## LOC107918028, Glucose-6-phosphate isomerase, Gossypium hirsutum

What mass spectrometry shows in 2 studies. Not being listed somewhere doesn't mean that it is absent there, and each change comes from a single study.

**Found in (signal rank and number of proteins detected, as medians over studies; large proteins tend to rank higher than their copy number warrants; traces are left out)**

* anther: no. 640 of 3100 (1 study)
* mature pollen: no. 800 of 4400 (1 study)
* pollen, binucleate microspore stage: no. 860 of 4500 (1 study)
* pollen: no. 430 of 810 (1 study)
* pollen, uninucleate microspore stage: no. 1100 of 4400 (1 study)
* pollen, tetrad stage: no. 1400 of 4400 (1 study)